**DL3040W, protein-histidine N-methyltransferase, Arabidopsis thaliana**

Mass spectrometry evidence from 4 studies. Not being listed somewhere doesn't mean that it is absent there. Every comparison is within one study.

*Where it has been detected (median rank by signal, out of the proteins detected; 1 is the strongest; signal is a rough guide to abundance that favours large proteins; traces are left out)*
- seed; rank 4600 of 7800 (1 study)

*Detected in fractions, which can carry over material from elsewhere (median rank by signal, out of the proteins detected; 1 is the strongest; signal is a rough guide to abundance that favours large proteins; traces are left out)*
- cell suspension culture, soluble fraction; rank 1100 of 6000 (1 study)

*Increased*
- imbibed (48 h) vs after-ripened seeds, monosomal fraction, in seeds of Arabidopsis thaliana accession Cvi-0: 2.3x (n=3)

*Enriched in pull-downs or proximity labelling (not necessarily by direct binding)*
- CASP1-TurboID vs plasma membrane TurboID (SYP122), in streptavidin pull-downs from roots of Arabidopsis thaliana seedlings fed biotin: quantified only in CASP1-TurboID (n=3)